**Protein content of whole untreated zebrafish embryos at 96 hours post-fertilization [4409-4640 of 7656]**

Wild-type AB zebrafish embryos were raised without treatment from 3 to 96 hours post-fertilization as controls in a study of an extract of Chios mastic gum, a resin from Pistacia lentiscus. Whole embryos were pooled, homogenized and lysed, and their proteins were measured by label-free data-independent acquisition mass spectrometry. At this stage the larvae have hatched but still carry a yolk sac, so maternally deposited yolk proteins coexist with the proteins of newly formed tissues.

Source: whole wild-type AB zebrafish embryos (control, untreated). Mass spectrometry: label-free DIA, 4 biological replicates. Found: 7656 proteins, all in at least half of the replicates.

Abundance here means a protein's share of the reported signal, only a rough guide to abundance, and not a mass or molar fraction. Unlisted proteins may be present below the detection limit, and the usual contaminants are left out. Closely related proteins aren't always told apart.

| rank | gene | protein name | abundance (ppm) | detected in |
| --- | --- | --- | --- | --- |
| 4409 | zgc:56700 | Ribosome maturation protein SBDS | 14 | 4/4 |
| 4410 | nol7 | Nucleolar protein 7 | 14 | 4/4 |
| 4411 | Rbcn3a | DmX-like protein 2 | 14 | 4/4 |
| 4412 | slc26a2 | Sulfate transporter | 14 | 4/4 |
| 4413 | nucb1 | Nucleobindin-1 isoform X1 | 14 | 4/4 |
| 4414 | zgc:171426 | Pregnancy zone protein | 14 | 4/4 |
| 4415 | LOC101886684 | Glycogen debranching enzyme | 14 | 4/4 |
| 4416 | pld3 | Phospholipase D family, member 3 | 14 | 4/4 |
| 4417 | amph | Amphiphysin isoform X1 | 14 | 4/4 |
| 4418 | osbpl11 | Oxysterol-binding protein | 14 | 4/4 |
| 4419 | np | Purine nucleoside phosphorylase | 14 | 4/4 |
| 4420 | retreg3 | Protein FAM134C | 14 | 4/4 |
| 4421 | zgc:112322 | 39S ribosomal protein L27, mitochondrial | 14 | 4/4 |
| 4422 | epc1a | Enhancer of polycomb homolog | 14 | 4/4 |
| 4423 | zgc:100861 | Family with sequence similarity 151 member B | 14 | 2/4 |
| 4424 | coq10b | Coenzyme Q-binding protein COQ10 homolog B, mitochondrial | 14 | 4/4 |
| 4425 | synpo | Synaptopodin | 14 | 4/4 |
| 4426 | eif3jb | Eukaryotic translation initiation factor 3 subunit J-B | 14 | 4/4 |
| 4427 | slc30a8 | Regulation of nuclear pre-mRNA domain-containing protein 1A | 14 | 4/4 |
| 4428 | si:dkey-215k6.6 | Golgin A3 | 14 | 4/4 |
| 4429 | LOC100331349 | Unconventional myosin-XVIIIb-like | 14 | 4/4 |
| 4430 | zgc:77540 | CDP-diacylglycerol--inositol 3-phosphatidyltransferase | 14 | 4/4 |
| 4431 | dennd11 | DENN domain-containing protein 11 | 14 | 4/4 |
| 4432 | wu:fc50d09 | Gamma-taxilin | 14 | 4/4 |
| 4433 | fc49a04 | Grainyhead-like protein 1 homolog isoform X1 | 14 | 4/4 |
| 4434 | cops8 | COP9 signalosome complex subunit 8 | 14 | 4/4 |
| 4435 | osbpl8 | Oxysterol-binding protein | 14 | 4/4 |
| 4436 | zgc:154099 | Nuclear-interacting partner of ALK | 14 | 4/4 |
| 4437 | st7l | Suppressor of tumorigenicity 7 protein-like | 14 | 4/4 |
| 4438 | zgc:77082 | 4-hydroxy-2-oxoglutarate aldolase, mitochondrial | 14 | 4/4 |
| 4439 | mrc1a | Macrophage mannose receptor 1 | 14 | 4/4 |
| 4440 | zgc:110652 | Multifunctional methyltransferase subunit TRM112-like protein | 14 | 4/4 |
| 4441 | zgc:85632 | Integrin beta | 14 | 4/4 |
| 4442 | si:ch73-173p19.1 | Si:ch73-173p19.1 | 14 | 4/4 |
| 4443 | si:ch211-137c4.3 | SH2 domain-containing adapter protein D | 14 | 4/4 |
| 4444 | nedd4l | HECT-type E3 ubiquitin transferase | 14 | 4/4 |
| 4445 | foxc1a | Forkhead box C1-A | 14 | 4/4 |
| 4446 | MGLL | Monoglyceride lipase | 14 | 4/4 |
| 4447 | glt8d1 | Glycosyltransferase 8 domain-containing protein 1 | 14 | 4/4 |
| 4448 | utp11l | U3 small nucleolar RNA-associated protein 11 | 14 | 4/4 |
| 4449 | exosc6 | Exosome complex component MTR3 | 14 | 4/4 |
| 4450 | mg:ab03a02 | PRP4 pre-mRNA-processing factor 4 homolog (yeast) | 14 | 4/4 |
| 4451 | fc55h04 | Kinesin-like protein | 14 | 4/4 |
| 4452 | zgc:56152 | LIM domain containing preferred translocation partner in lipoma | 14 | 4/4 |
| 4453 | sorbs3 | Vinexin isoform X1 | 14 | 4/4 |
| 4454 | zgc:56506 | Synaptobrevin-like 1 | 14 | 4/4 |
| 4455 | ltv1 | Protein LTV1 homolog | 14 | 4/4 |
| 4456 | fc36a08 | N-acylglucosamine 2-epimerase | 14 | 4/4 |
| 4457 | mylk5 | Myosin light chain kinase, smooth muscle isoform X1 | 14 | 4/4 |
| 4458 | nop16 | Nucleolar protein 16 | 14 | 4/4 |
| 4459 | stra6 | Receptor for retinol uptake stra6 | 14 | 4/4 |
| 4460 | map7d3 | MAP7 domain-containing protein 3 | 14 | 4/4 |
| 4461 | galnt1 | Polypeptide N-acetylgalactosaminyltransferase | 14 | 4/4 |
| 4462 | tmem161a | Transmembrane protein 161A | 14 | 4/4 |
| 4463 | zgc:136916 | Junctophilin | 14 | 4/4 |
| 4464 | AHR2 | Aryl hydrocarbon receptor | 14 | 4/4 |
| 4465 | timm50 | Mitochondrial import inner membrane translocase subunit TIM50 | 14 | 4/4 |
| 4466 | aim1b | Mucin-5AC | 14 | 4/4 |
| 4467 | emsy | BRCA2-interacting transcriptional repressor EMSY | 14 | 4/4 |
| 4468 | znf532 | Zinc finger protein 532 | 14 | 4/4 |
| 4469 | gfm1 | Elongation factor G, mitochondrial | 14 | 4/4 |
| 4470 | yju2 | Splicing factor YJU2 | 14 | 4/4 |
| 4471 | zgc:77519 | Protein kinase C and casein kinase substrate in neurons 2 | 14 | 4/4 |
| 4472 | ppp1r9ba | Neurabin-2 | 14 | 4/4 |
| 4473 | CaMKP | Protein phosphatase 1F | 14 | 4/4 |
| 4474 | tns1a | Tensin-1-like isoform X1 | 14 | 4/4 |
| 4475 | sympk | Symplekin | 14 | 4/4 |
| 4476 | fam208ab | Protein TASOR | 14 | 4/4 |
| 4477 | LOC100007086 | Protein PFC0760c-like isoform X1 | 14 | 4/4 |
| 4478 | fe36g06 | Chromatin assembly factor 1 subunit B | 14 | 4/4 |
| 4479 | wdr75 | WD repeat-containing protein 75 | 13 | 4/4 |
| 4480 | eya1 | Eyes absent homolog | 13 | 4/4 |
| 4481 | lnpka | Endoplasmic reticulum junction formation protein lunapark-A | 13 | 4/4 |
| 4482 | zgc:77318 | 3-phosphoinositide-dependent protein kinase 1 | 13 | 4/4 |
| 4483 | zgc:175165 | RNA-binding protein 15B | 13 | 4/4 |
| 4484 | zgc:77095 | Carboxypeptidase | 13 | 4/4 |
| 4485 | otud6b | Deubiquitinase OTUD6B | 13 | 4/4 |
| 4486 | snip1 | Smad nuclear-interacting protein | 13 | 4/4 |
| 4487 | pax6a | Paired box protein Pax-6 | 13 | 4/4 |
| 4488 | pak1 | non-specific serine/threonine protein kinase | 13 | 4/4 |
| 4489 | wu:fc15g12 | AP-3 complex subunit mu-2 | 13 | 4/4 |
| 4490 | hnmt | Histamine N-methyltransferase | 13 | 4/4 |
| 4491 | CRBP | Cellular retinol-binding protein type II | 13 | 4/4 |
| 4492 | exosc9 | Exosome complex component RRP45 | 13 | 4/4 |
| 4493 | spin1 | Spindlin-1 | 13 | 4/4 |
| 4494 | lhx1a | LIM/homeobox protein Lhx1 | 13 | 4/4 |
| 4495 | wdr19 | WD repeat-containing protein 19 isoform X2 | 13 | 4/4 |
| 4496 | emilin3a | EMILIN-3 | 13 | 4/4 |
| 4497 | efemp2 | EGF-containing fibulin-like extracellular matrix protein 2 | 13 | 4/4 |
| 4498 | cadpsb | Calcium-dependent secretion activator 1 isoform X1 | 13 | 4/4 |
| 4499 | si:dkeyp-117b8.3 | Si:dkeyp-117b8.3 protein | 13 | 4/4 |
| 4500 | wu:fj32a10 | Cell cycle control protein | 13 | 4/4 |
| 4501 | znf687b | Zinc finger protein 687b | 13 | 4/4 |
| 4502 | si:ch211-166g5.4 | Myc-associated zinc finger protein | 13 | 4/4 |
| 4503 | ppp2r3a | Protein phosphatase 2, regulatory subunit B'', alpha | 13 | 3/4 |
| 4504 | si:dkeyp-33b5.4 | ribonuclease P | 13 | 4/4 |
| 4505 | dis3l2 | DIS3-like exonuclease 2 | 13 | 4/4 |
| 4506 | si:ch211-101n13.9 | Galectin | 13 | 4/4 |
| 4507 | armt1 | Damage-control phosphatase ARMT1 | 13 | 4/4 |
| 4508 | otpb | Homeobox protein orthopedia B | 13 | 4/4 |
| 4509 | tp53bp2 | Apoptosis-stimulating of p53 protein 2 isoform X1 | 13 | 4/4 |
| 4510 | cobra1 | Cobra1 protein | 13 | 4/4 |
| 4511 | chmp1a | Charged multivesicular body protein 1a | 13 | 4/4 |
| 4512 | fb43c01 | RAB6A, member RAS oncogene family | 13 | 4/4 |
| 4513 | ndufab1 | Acyl carrier protein | 13 | 4/4 |
| 4514 | tbcd | Tubulin-specific chaperone D | 13 | 4/4 |
| 4515 | dalrd3 | DALR anticodon-binding domain-containing protein 3 | 13 | 4/4 |
| 4516 | irf2bp1 | Interferon regulatory factor 2-binding protein 1 | 13 | 4/4 |
| 4517 | akt3b | non-specific serine/threonine protein kinase | 13 | 4/4 |
| 4518 | zgc:153028 | Dehydrogenase/reductase 11a | 13 | 4/4 |
| 4519 | si:dkey-152b24.6 | Si:dkey-152b24.6 | 13 | 4/4 |
| 4520 | klhl40b | Kelch-like protein 40b | 13 | 4/4 |
| 4521 | stxbp3 | Syntaxin-binding protein 3 isoform X1 | 13 | 4/4 |
| 4522 | polr2e | DNA-directed RNA polymerase II subunit E | 13 | 4/4 |
| 4523 | LOC553528 | OCIA domain-containing protein 1 | 13 | 4/4 |
| 4524 | synpo2b | Synaptopodin 2b | 13 | 4/4 |
| 4525 | map6b | Microtubule-associated protein 6-like | 13 | 4/4 |
| 4526 | wdr70 | WD repeat-containing protein 70 | 13 | 4/4 |
| 4527 | rds4 | Peripherin 2B (retinal degeneration, slow) | 13 | 4/4 |
| 4528 | znf207a | Zinc finger protein 207 isoform X1 | 13 | 4/4 |
| 4529 | im:7155971 | Integrin alpha 3 protein | 13 | 4/4 |
| 4530 | lhpp | Phospholysine phosphohistidine inorganic pyrophosphate phosphatase | 13 | 4/4 |
| 4531 | zgc:92762 | Chloride intracellular channel protein | 13 | 4/4 |
| 4532 | fd08g06 | Coiled-coil-helix-coiled-coil-helix domain containing 3b | 13 | 4/4 |
| 4533 | mapk8 | Mitogen-activated protein kinase 8 | 13 | 4/4 |
| 4534 | si:dkey-103i16.1 | Liprin-beta-1 | 13 | 4/4 |
| 4535 | zgc:101040 | arylamine N-acetyltransferase | 13 | 4/4 |
| 4536 | zgc:162334 | Solute carrier family 22 member 7 | 13 | 4/4 |
| 4537 | tusc5a | Trafficking regulator of GLUT4 (SLC2A4) 1a | 13 | 4/4 |
| 4538 | cb633 | DNA (cytosine-5-)-methyltransferase | 13 | 4/4 |
| 4539 | egfl6 | Epidermal growth factor-like protein 6 isoform X1 | 13 | 4/4 |
| 4540 | trmt1l | TRMT1-like protein | 13 | 4/4 |
| 4541 | wu:fb02c08 | Testis-specific protein Y-linked | 13 | 4/4 |
| 4542 | cyth1a | Cytohesin-1 isoform X1 | 13 | 4/4 |
| 4543 | si:dkey-89b17.4 | Si:dkey-89b17.4 | 13 | 4/4 |
| 4544 | FKBP | peptidylprolyl isomerase | 13 | 4/4 |
| 4545 | si:ch211-253h3.1 | Active breakpoint cluster region-related protein isoform X1 | 13 | 4/4 |
| 4546 | fi45a01 | AT-rich interactive domain 2 (ARID, RFX-like) | 13 | 4/4 |
| 4547 | zgc:86773 | RAB1B, member RAS oncogene family b | 13 | 4/4 |
| 4548 | nbas | NBAS subunit of NRZ tethering complex | 13 | 4/4 |
| 4549 | zgc:85680 | Persulfide dioxygenase ETHE1, mitochondrial | 13 | 4/4 |
| 4550 | fa96d06 | C-terminal-binding protein 1 | 13 | 4/4 |
| 4551 | zgc:123314 | MICOS complex subunit | 13 | 3/4 |
| 4552 | sh3pxd2b | SH3 and PX domain-containing protein 2B isoform X1 | 13 | 4/4 |
| 4553 | nrxn2a | Neurexin 2a alpha | 13 | 3/4 |
| 4554 | pxdn | Peroxidasin homolog | 13 | 4/4 |
| 4555 | vps25 | Vacuolar protein-sorting-associated protein 25 | 13 | 4/4 |
| 4556 | zgc:153259 | ADP-ribosylation factor-like protein 9 | 13 | 4/4 |
| 4557 | fat4 | Protocadherin Fat 4 | 13 | 4/4 |
| 4558 | MAP1-LC3B | Map1lc3b protein | 13 | 4/4 |
| 4559 | glmp | Glycosylated lysosomal membrane protein | 13 | 4/4 |
| 4560 | ccz1 | Vacuolar fusion protein CCZ1 homolog | 13 | 4/4 |
| 4561 | zfhx4 | Zinc finger homeobox 4 | 13 | 4/4 |
| 4562 | ptprk | protein-tyrosine-phosphatase | 13 | 4/4 |
| 4563 | ranbp10 | Ran-binding protein 10 | 13 | 4/4 |
| 4564 | zgc:101565 | Dehydrogenase/reductase (SDR family) member 13a, tandem duplicate 2 | 13 | 4/4 |
| 4565 | fa12c04 | DNA primase | 13 | 4/4 |
| 4566 | cox1 | Prostaglandin G/H synthase 1 | 13 | 4/4 |
| 4567 | si:dkeyp-77h1.4 | Si:dkeyp-77h1.4 | 13 | 4/4 |
| 4568 | zgc:172295 | glycerol kinase | 13 | 4/4 |
| 4569 | si:ch211-140m22.7 | ATP synthase-coupling factor 6, mitochondrial | 13 | 4/4 |
| 4570 | casc3 | Protein CASC3 | 13 | 4/4 |
| 4571 | LOC100333835 | Kinesin-like protein | 13 | 4/4 |
| 4572 | pcm1 | Pericentriolar material 1 protein isoform X1 | 13 | 4/4 |
| 4573 | foxo1a | Forkhead box protein O1-A | 13 | 4/4 |
| 4574 | gatd1 | Glutamine amidotransferase-like class 1 domain-containing protein 1 | 13 | 4/4 |
| 4575 | zgc:66252 | HIV Tat-specific factor 1 | 13 | 4/4 |
| 4576 | zgc:65973 | DNA-directed RNA polymerases I and III subunit RPAC1 | 13 | 4/4 |
| 4577 | 3-ost-4 | Sulfotransferase | 13 | 4/4 |
| 4578 | cb357 | Methyl-CpG binding domain protein 3b isoform X1 | 13 | 4/4 |
| 4579 | tep1 | Telomerase protein component 1 | 13 | 4/4 |
| 4580 | ncbp2 | Nuclear cap-binding protein subunit 2 | 13 | 4/4 |
| 4581 | ergic1 | Endoplasmic reticulum-Golgi intermediate compartment protein 1 | 13 | 4/4 |
| 4582 | pdlim4 | PDZ and LIM domain 4 | 13 | 4/4 |
| 4583 | cb1060 | Carboxypeptidase A precursor | 13 | 4/4 |
| 4584 | nipsnap1 | Protein NipSnap homolog 1 | 13 | 4/4 |
| 4585 | si:dkey-21c19.3 | Sentrin-specific protease 1 | 13 | 4/4 |
| 4586 | selenoj | Selenoprotein J | 13 | 4/4 |
| 4587 | fak1b | non-specific protein-tyrosine kinase | 13 | 4/4 |
| 4588 | cab39 | Cab39 protein | 13 | 4/4 |
| 4589 | rnaset2 | Ribonuclease T2 | 13 | 4/4 |
| 4590 | pi4kb | Phosphatidylinositol 4-kinase beta | 13 | 4/4 |
| 4591 | LOC100534722 | RNA-binding protein MEX3B-like | 13 | 4/4 |
| 4592 | timm22 | Mitochondrial import inner membrane translocase subunit TIM22 | 13 | 4/4 |
| 4593 | zgc:92633 | Iron-sulfur protein NUBPL | 13 | 4/4 |
| 4594 | dsc2l | Desmocollin 2-like protein | 13 | 4/4 |
| 4595 | magi1b | Membrane-associated guanylate kinase, WW and PDZ domain-containing protein 1 isoform X1 | 13 | 4/4 |
| 4596 | mrps10 | Small ribosomal subunit protein uS10m | 13 | 4/4 |
| 4597 | gb:cr929477 | Mothers against decapentaplegic homolog | 13 | 3/4 |
| 4598 | zgc:101555 | Nuclear transport factor 2 | 13 | 4/4 |
| 4599 | rcor2 | REST corepressor 2 | 13 | 4/4 |
| 4600 | zgc:66221 | Asparagine-linked glycosylation 1 homolog (Yeast, beta-1,4-mannosyltransferase) | 13 | 4/4 |
| 4601 | si:dkey-88l16.3 | Low-density lipoprotein receptor-related protein 1B | 13 | 4/4 |
| 4602 | wu:fb95e09 | Glycerophosphodiester phosphodiesterase domain-containing 1 | 13 | 4/4 |
| 4603 | SI:zK13A21.8 | Guanine nucleotide-binding protein-like 3 | 13 | 4/4 |
| 4604 | wu:fb48f05 | DNA polymerase alpha subunit B | 13 | 4/4 |
| 4605 | usp32 | ubiquitinyl hydrolase 1 | 13 | 4/4 |
| 4606 | SCAMP2 | Secretory carrier-associated membrane protein | 13 | 4/4 |
| 4607 | si:ch211-160d20.3 | Si:ch211-160d20.3 | 13 | 4/4 |
| 4608 | gpatch11 | G patch domain-containing protein 11 | 13 | 4/4 |
| 4609 | zgc:101131 | Transcription factor 25 | 13 | 4/4 |
| 4610 | gipc1 | GAIP c-terminus interacting protein 2 | 13 | 4/4 |
| 4611 | hook1 | Protein Hook homolog 1 | 13 | 4/4 |
| 4612 | sephs3 | Selenide, water dikinase 3 | 13 | 4/4 |
| 4613 | spag9b | C-Jun-amino-terminal kinase-interacting protein 4-like | 13 | 4/4 |
| 4614 | wu:fk56e06 | Guanine nucleotide-binding protein (G protein), alpha transducing activity polypeptide 1 | 13 | 4/4 |
| 4615 | zgc:77221 | THUMP domain-containing 1 | 13 | 4/4 |
| 4616 | setd1a | Histone-lysine N-methyltransferase SETD1A isoform X1 | 13 | 4/4 |
| 4617 | dync1i1 | Cytoplasmic dynein 1 intermediate chain 1 isoform X1 | 13 | 4/4 |
| 4618 | ddx20 | Probable ATP-dependent RNA helicase DDX20 | 13 | 4/4 |
| 4619 | unp1266 | Core-binding factor subunit beta | 13 | 4/4 |
| 4620 | vps35l | VPS35 endosomal protein-sorting factor-like | 13 | 4/4 |
| 4621 | yipf4 | Protein YIPF4 | 13 | 3/4 |
| 4622 | klhl41a | Kelch-like protein 41a | 13 | 4/4 |
| 4623 | prkci | Protein kinase C iota type | 13 | 4/4 |
| 4624 | zgc:55782 | Centromere/kinetochore protein zw10 homolog | 13 | 4/4 |
| 4625 | zgc:76978 | RAB5B, member RAS oncogene family | 13 | 4/4 |
| 4626 | tnr | Tenascin-R | 13 | 4/4 |
| 4627 | LOC562960 | Interferon-induced very large GTPase 1 | 13 | 3/4 |
| 4628 | fj68h08 | Forkhead box K2 | 13 | 4/4 |
| 4629 | clp1 | Polyribonucleotide 5'-hydroxyl-kinase Clp1 | 13 | 4/4 |
| 4630 | wu:fb98h11 | Pseudouridine synthase 1 | 13 | 4/4 |
| 4631 | ndufa12l | Mimitin, mitochondrial | 13 | 4/4 |
| 4632 | wu:fc43f03 | AT-rich interactive domain 4A (RBP1-like) | 13 | 4/4 |
| 4633 | rab3il1 | Guanine nucleotide exchange factor for Rab-3A | 13 | 4/4 |
| 4634 | fdxr | NADPH:adrenodoxin oxidoreductase, mitochondrial | 13 | 4/4 |
| 4635 | mpnd | MPN domain-containing protein | 13 | 4/4 |
| 4636 | zgc:77145 | RAB18A, member RAS oncogene family | 13 | 4/4 |
| 4637 | LOC100331909 | Novel rhamnose binding lectin precursor | 13 | 3/4 |
| 4638 | zgc:153390 | Small ribosomal subunit protein bS6m | 13 | 4/4 |
| 4639 | naa35 | N-alpha-acetyltransferase 35, NatC auxiliary subunit | 13 | 4/4 |
| 4640 | fryl | Protein furry homolog-like isoform X1 | 13 | 4/4 |